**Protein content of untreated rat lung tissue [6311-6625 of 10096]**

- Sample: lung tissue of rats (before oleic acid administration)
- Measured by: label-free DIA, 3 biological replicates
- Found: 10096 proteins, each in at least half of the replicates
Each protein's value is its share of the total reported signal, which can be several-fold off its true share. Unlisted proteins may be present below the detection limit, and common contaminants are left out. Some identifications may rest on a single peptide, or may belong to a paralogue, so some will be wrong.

- Zfp326 [A0A096MKE5]	7 ppm
- Fam83h [A0A0G2K8J4]	7 ppm
- Ikzf3 [D3ZSW3]	7 ppm
- Ints6 [A0A8I6AP01]	7 ppm
- Phax [Q63068]	7 ppm
- Dnajb13 [Q5YKV6]	7 ppm
- Ophn1 [P0CAX5]	7 ppm
- Amer2 [A0A0G2JWK6]	7 ppm
- Mboat2 [Q3T1J2]	7 ppm
- Dync2li1 [Q6AY43]	7 ppm
- Smg8 [D3ZQ80]	7 ppm
- Gpr108 [Q6P6V6]	7 ppm
- Ccnyl1 [F1M4U0]	7 ppm
- Mecr [Q9Z311]	7 ppm
- Fig4 [A6KTC8]	7 ppm
- Ankrd13c [D3ZMJ4]	7 ppm
- Scara3 [D3ZPA7]	7 ppm
- Ints12 [Q68FR3]	7 ppm
- Paqr4 [Q568Z3]	7 ppm
- Filip1 [Q8K4T4]	7 ppm
- UPF0235 protein C15orf40 homolog (Q505I4)	7 ppm
- Shpk [A6HGI8]	7 ppm
- ENSRNOG00000062853 [A0A8I6ACJ3]	7 ppm
- Mgam [D3ZTX4]	7 ppm
- Mrps28 [A0A8I6AH21]	6.9 ppm
- Tmem67 [P0C152]	6.9 ppm
- Pklr [P12928]	6.9 ppm
- Chuk [A0A8I6ANR6]	6.9 ppm
- Kti12 [Q5I0L7]	6.9 ppm
- Mapk8 [P49185]	6.9 ppm
- LOC100911413 [F1LVL9]	6.9 ppm
- Adat3 [Q561R2]	6.9 ppm
- Ubtd1 [Q68FV8]	6.9 ppm
- Pfkfb4 [P25114]	6.9 ppm
- Gpr107 [D3ZWZ9]	6.9 ppm
- Wdr20 [A0A0G2K2B7]	6.9 ppm
- Fbrs [D3ZWF2]	6.9 ppm
- Nmt2 [A0A8I5ZWZ4]	6.9 ppm
- Btnl10 [D3Z841]	6.9 ppm
- Tdp1 [Q4G056]	6.9 ppm
- Itprid2 [D3ZLC3]	6.9 ppm
- Kmt2d [A0A0G2JVD6]	6.9 ppm
- Cyb5r4 [Q68EJ0]	6.9 ppm
- Atf7ip [D3ZS88]	6.9 ppm
- Rbl2 [O55081]	6.9 ppm
- Erbb3 [Q62799]	6.9 ppm
- Higd2a [B2GV65]	6.9 ppm
- Ptpro [Q62797]	6.9 ppm
- Pelp1 [Q56B11]	6.9 ppm
- Tor1b [A6JU10]	6.9 ppm
- Pop1 [D4AE75]	6.9 ppm
- Plekha7 [A0A8I5ZXL6]	6.9 ppm
- Wdsub1 [Q5FVN8]	6.9 ppm
- Aars2 [D3ZX08]	6.9 ppm
- Ltbp3 [A0A8I6AVC5]	6.9 ppm
- Arfrp1 [Q63055]	6.8 ppm
- Abca9 [A0A0G2K3S4]	6.8 ppm
- ENSRNOG00000064181 [A0A8I6AAX0]	6.8 ppm
- Cog8 [A6IYY7]	6.8 ppm
- Samsn1 [A0A0G2K960]	6.8 ppm
- Arhgap15 [Q6AYC5]	6.8 ppm
- Sgms1 [Q7TSX5]	6.8 ppm
- Fam185a [A0A8I6AHV7]	6.8 ppm
- ENSRNOG00000065506 [A0A0G2K4R3]	6.8 ppm
- Dlg3 [Q62936]	6.8 ppm
- Acot13 [D3ZA93]	6.8 ppm
- Proz [G3V8K8]	6.8 ppm
- Ccl6 [Q68FP3]	6.8 ppm
- Hacl1 [Q8CHM7]	6.8 ppm
- Eln [Q99372]	6.8 ppm
- Lgals8 [Q62665]	6.8 ppm
- Ivns1abp [A0A0G2K427]	6.8 ppm
- Cbx5 [B2RYU7]	6.8 ppm
- Dpf3 [A0A8I6AL27]	6.8 ppm
- Pla2g4c [F1LMQ4]	6.8 ppm
- Znf22 [Q9ERU2]	6.8 ppm
- Lrrc23 [G3V9K7]	6.8 ppm
- Myo9a [Q9Z1N3]	6.8 ppm
- Uqcc1 [Q32Q54]	6.8 ppm
- Kat6a [Q5TKR9]	6.8 ppm
- Ifnar2 [M0R8H7]	6.8 ppm
- Spcs2 [D3ZD11]	6.8 ppm
- Trnau1ap [Q9QZI7]	6.8 ppm
- Cimip2b [A0A8I6AEA7]	6.8 ppm
- Cops7b [D3ZU52]	6.8 ppm
- Ift81 [P83829]	6.8 ppm
- Spag1 [Q5U2X2]	6.8 ppm
- Fcho1 [D3ZIM5]	6.8 ppm
- Ropn1l [A0A0G2K0B7]	6.8 ppm
- Rrad [P55043]	6.8 ppm
- Hpf1 [D3ZMN2]	6.8 ppm
- Odad2 [D3ZXG2]	6.8 ppm
- Angel2 [F1LT13]	6.8 ppm
- Zfc3h1 [A0A8I6A504]	6.8 ppm
- Kdelr2 [Q5U305]	6.8 ppm
- Znrf2 [M0RBD9]	6.8 ppm
- Arhgap44 [F1LQX4]	6.8 ppm
- Tle5 [P63003]	6.8 ppm
- Tgfbr3 [P26342]	6.8 ppm
- Thumpd3 [A0A8I6A2Z6]	6.7 ppm
- Elof1 [D4AEE9]	6.7 ppm
- Sdc3 [P33671]	6.7 ppm
- Clptm1 [A6J8Q9]	6.7 ppm
- Scrn1 [Q6AY84]	6.7 ppm
- Sipa1l3 [F1LYG2]	6.7 ppm
- Pcf11 [D3ZY40]	6.7 ppm
- B4gat1 [D3ZHA1]	6.7 ppm
- Map3k4 [A0A8I5ZUS1]	6.7 ppm
- Ppial4g [M0RCZ9]	6.7 ppm
- Ggt5 [Q9QWE9]	6.7 ppm
- Gigyf1 [D3ZQJ3]	6.7 ppm
- Atp5mf [D3ZAF6]	6.7 ppm
- Aagab [Q9R0Z7]	6.7 ppm
- Ttgn1 [P19814]	6.7 ppm
- Kif7 [D4A9P0]	6.7 ppm
- Katnal1 [Q5XIK7]	6.7 ppm
- Erich3 [A0A8I6G9B4]	6.7 ppm
- Cdk7 [P51952]	6.7 ppm
- Epha4 [D3ZZK3]	6.7 ppm
- Spats2l [Q5U2T3]	6.7 ppm
- Gkap1 [Q5XIG5]	6.7 ppm
- Gan [D3ZRI9]	6.7 ppm
- Psen1 [P97887]	6.7 ppm
- Lpxn [Q5M852]	6.7 ppm
- Abhd14a [Q5I0C4]	6.7 ppm
- Nle1 [F7FIP9]	6.7 ppm
- Chic2 [G3V6A1]	6.7 ppm
- Nudt4 [Q99MY2]	6.7 ppm
- Scai [A0A8I6GB80]	6.7 ppm
- Lipo1 [D3ZUQ1]	6.7 ppm
- Kdm2a [D3ZTJ7]	6.7 ppm
- Adcy7 [F1LQT1]	6.6 ppm
- Dnajc19 [A0A8I5ZWI8]	6.6 ppm
- Smad1 [P97588]	6.6 ppm
- Rrp12 [M0R3M8]	6.6 ppm
- Tnip2 [A0A8I5ZX56]	6.6 ppm
- Fkbp14 [A6K0V4]	6.6 ppm
- Hddc3 [D4A500]	6.6 ppm
- Mboat1 [F1LV18]	6.6 ppm
- Mta3 [A0A8I6A0K7]	6.6 ppm
- Ptprd [A0A8I6A1V1]	6.6 ppm
- Cyth2 [P63035]	6.6 ppm
- Msh6 [A0A1W2Q695]	6.6 ppm
- Esrp1 [B2RYD2]	6.6 ppm
- Ttc4 [A0A140UHY1]	6.6 ppm
- Scoc [Q5RJZ6]	6.6 ppm
- Mnat1 [F7EX11]	6.6 ppm
- Ocrl [D3ZGS3]	6.6 ppm
- Secisbp2l [A0A8I6GIQ2]	6.6 ppm
- Tbl3 [Q5U2W5]	6.6 ppm
- Zbtb7a [Q9QZ48]	6.6 ppm
- Zgpat [Q5PPF5]	6.6 ppm
- Cep120 [D4A3J3]	6.6 ppm
- C4bpb [Q63515]	6.6 ppm
- Hdac10 [Q569C4]	6.6 ppm
- Dnaaf2 [Q5FVL7]	6.6 ppm
- Tomm40l [A4F267]	6.6 ppm
- Ccnt1 [A0A0G2JXM2]	6.6 ppm
- Clec1b [D3ZJD8]	6.6 ppm
- Sytl1 [A0A0G2K2R4]	6.6 ppm
- Camsap3 [A0A8I6AFS8]	6.6 ppm
- Paox [D3Z8W0]	6.6 ppm
- Mmaa [D3ZNY3]	6.6 ppm
- ENSRNOG00000066785 [A0A8I6AFL1]	6.6 ppm
- Nf2 [Q63648]	6.6 ppm
- Snx24 [Q5U2S5]	6.6 ppm
- Tarbp1 [A0A0G2JYA7]	6.5 ppm
- Trim2 [D3ZQG6]	6.5 ppm
- Armc9 [A1A5P5]	6.5 ppm
- Rhoj [Q5RJS2]	6.5 ppm
- Adcy3 [P21932]	6.5 ppm
- Herc2 [A0A0G2JUC9]	6.5 ppm
- Mrps30 [A0A8I6AUY4]	6.5 ppm
- Sgca [D3ZDQ9]	6.5 ppm
- Serinc3 [A0A8I6ADL4]	6.5 ppm
- Fgfr4 [Q498D6]	6.5 ppm
- Ebna1bp2 [Q5M920]	6.5 ppm
- Sugp1 [Q68FU8]	6.5 ppm
- Chmp1b2 [G3V6A6]	6.5 ppm
- Coq10a [A0A0G2JYY6]	6.5 ppm
- Kctd12b [A0A8I6A7D3]	6.5 ppm
- Sesn2 [B2GUV6]	6.5 ppm
- Ift140 [F1LY69]	6.5 ppm
- Kalrn [P97924]	6.5 ppm
- Tfe3 [A0A8I5ZPP5]	6.5 ppm
- Rnase17 [Q5GAM2]	6.5 ppm
- Dnai2 [Q66HC9]	6.5 ppm
- Plekho1 [Q5BJM5]	6.5 ppm
- C1galt1 [Q9JJ05]	6.5 ppm
- Usp16 [Q2KJ09]	6.5 ppm
- Slc28a2 [Q62773]	6.5 ppm
- Pigg [M0R9J2]	6.5 ppm
- Slc25a36 [D4ACN9]	6.5 ppm
- Mrpl1 [A0A0G2JUV4]	6.5 ppm
- Taf6l [B5DF37]	6.5 ppm
- Stbd1 [Q5FVN1]	6.5 ppm
- Abhd5 [Q6QA69]	6.5 ppm
- Fgfr3 [F1LSN4]	6.5 ppm
- Sdhaf1 [B0K036]	6.5 ppm
- Cachd1 [A0A8I6A388]	6.5 ppm
- Btbd1 [Q5RKI2]	6.5 ppm
- Grtp1 [Q4QQU7]	6.5 ppm
- Mff [Q4KM98]	6.5 ppm
- Pitpnm3 [M0RDK4]	6.5 ppm
- Pvr [A6J8V8]	6.5 ppm
- Ogfod3 [Q5M843]	6.5 ppm
- Albfm1 [F7FAY5]	6.5 ppm
- Tmcc1 [D3ZH14]	6.5 ppm
- Rilpl2 [Q6AYA0]	6.5 ppm
- Chst12 [Q498S0]	6.4 ppm
- Mcemp1 [D4A545]	6.4 ppm
- Cfap300 [Q68FQ4]	6.4 ppm
- Tcf4 [Q62655]	6.4 ppm
- Ehmt2 [A0A8J8XWH8]	6.4 ppm
- Pick1 [Q9EP80]	6.4 ppm
- Ccl5 [P50231]	6.4 ppm
- Rpl4-ps1 [A0A8I6ASF5]	6.4 ppm
- Prmt9 [D3ZDR5]	6.4 ppm
- Eri1 [Q5FVR4]	6.4 ppm
- Nop9 [D3ZKI9]	6.4 ppm
- Wdr4 [D4A0Q3]	6.4 ppm
- Iqce [A0A8I6B1N9]	6.4 ppm
- Slc25a26 [A0A8I6AAR8]	6.4 ppm
- Sbno1 [Q5BJL5]	6.4 ppm
- Rapgef3 [Q9Z1C8]	6.4 ppm
- Banp [A6IZQ7]	6.4 ppm
- Ube2j1 [A0A096MKH4]	6.4 ppm
- Gabpb1 [A0A8I5ZWD2]	6.4 ppm
- Erg28 [D3ZBN4]	6.4 ppm
- Paqr8 [Q6AY03]	6.4 ppm
- Pros1 [P53813]	6.4 ppm
- Mcmbp [B1H268]	6.4 ppm
- Ddx56 [A0A0G2K0E0]	6.4 ppm
- Rnaseh2b [Q5XI96]	6.4 ppm
- Sft2d2 [Q4FZV2]	6.4 ppm
- Fn3k [D3ZZU8]	6.4 ppm
- Ccdc9b [A0A0G2JXY0]	6.4 ppm
- Insr [P15127]	6.4 ppm
- LOC679368 [A0A8L2QWT9]	6.4 ppm
- Pik3cd [A0A8I5Y949]	6.4 ppm
- Lrrc45 [A0A0G2K878]	6.4 ppm
- Foxj3 [A0A0G2JWM4]	6.4 ppm
- Eef1akmt2 [D4A7N2]	6.4 ppm
- Ndufb5 [D4A565]	6.4 ppm
- Rpl36a [P83883]	6.4 ppm
- Trmt5 [A0A0G2JU45]	6.4 ppm
- Pars2 [Q5M7W7]	6.4 ppm
- Slc9a9 [D4A7H1]	6.4 ppm
- Egln1 [P59722]	6.4 ppm
- Zfp280d [A0A0G2JU78]	6.4 ppm
- Rnf167 [Q5XIL0]	6.4 ppm
- Rft1 [D4A6W4]	6.4 ppm
- Atxn1l [D3ZBC4]	6.4 ppm
- Man2a2 [A0A0G2JWG1]	6.4 ppm
- Ndor1 [D4ABT4]	6.4 ppm
- Glp1r [P32301]	6.4 ppm
- Selenos [Q8VHV8]	6.4 ppm
- Nfatc4 [D3Z9H7]	6.4 ppm
- Oasl2 [Q5MYT9]	6.3 ppm
- Pde3b [Q63085]	6.3 ppm
- Zcchc24 [A0A8I5ZVM8]	6.3 ppm
- Samd1 [A0A8I6AKG2]	6.3 ppm
- Cbx4 [A0A8I6ACN6]	6.3 ppm
- Ajuba [Q5U2Z2]	6.3 ppm
- Rspry1 [A0A0G2K1G4]	6.3 ppm
- S100a14 [A0A8I6A7N5]	6.3 ppm
- Dhx32 [D3ZGJ0]	6.3 ppm
- Eny2 [D3ZWF5]	6.3 ppm
- Col4a5 [A0A8I5ZZ86]	6.3 ppm
- Taf7l [A0A8I5ZWV0]	6.3 ppm
- Lrp6 [A0A0G2K0H3]	6.3 ppm
- Cntfr [Q08406]	6.3 ppm
- Slc27a3 [D3ZJA9]	6.3 ppm
- Crocc2 [A0A8I6ABS7]	6.3 ppm
- Ppm1k [A6K136]	6.3 ppm
- Kirrel1 [Q6X936]	6.3 ppm
- Pold3 [A0A8I6G366]	6.3 ppm
- Mrps26 [Q9EPJ3]	6.3 ppm
- Abhd6 [Q5XI64]	6.3 ppm
- Mrps6 [A0A8I5ZVY2]	6.3 ppm
- Coq8b [Q6AY19]	6.3 ppm
- Msl1 [A0A8I5ZM69]	6.3 ppm
- Mks1 [Q499Q5]	6.3 ppm
- Parp8 [F1M9T2]	6.3 ppm
- Ikbip [Q5EAJ6]	6.3 ppm
- E2f4 [D4A9V4]	6.3 ppm
- Prkd1 [Q9WTQ1]	6.3 ppm
- Trarg1 [Q2MHH0]	6.3 ppm
- Ly49si1 [A0A0G2JUK7]	6.3 ppm
- Azi2 [Q4KMA0]	6.3 ppm
- Mrps9 [A6INQ7]	6.3 ppm
- Hmbox1 [A0A8I6GJY0]	6.3 ppm
- Mrpl13 [Q5XFW4]	6.3 ppm
- Mef2c [A0A096MJY4]	6.3 ppm
- Nudt11 [D3ZYH3]	6.3 ppm
- Wwc1 [F1M6U0]	6.3 ppm
- Serpinb6b [A0A8I5ZQA7]	6.3 ppm
- Fibp [A0A8J8Y8E0]	6.3 ppm
- Rpl39 [P62893]	6.3 ppm
- Naa80 [A0A0G2JV35]	6.3 ppm
- Grm3 [P31422]	6.2 ppm
- ENSRNOG00000069260 [A0A8I6B0E2]	6.2 ppm
- Eapp [B5DF09]	6.2 ppm
- Map2k5 [Q62862]	6.2 ppm
- Camsap1 [D3Z8E6]	6.2 ppm
- C1galt1c1 [Q499P3]	6.2 ppm
- Rab22a [B0BN19]	6.2 ppm
- Cep97 [D4AC95]	6.2 ppm
- Trim26 [P62603]	6.2 ppm
- Emc10 [Q6AYH6]	6.2 ppm
- Scaper [F1LRM0]	6.2 ppm
- Sergef [D3ZN16]	6.2 ppm
- Arid4a [A0A0G2K094]	6.2 ppm
- Uxs1 [Q5PQX0]	6.2 ppm
- Gzma [G3V7E3]	6.2 ppm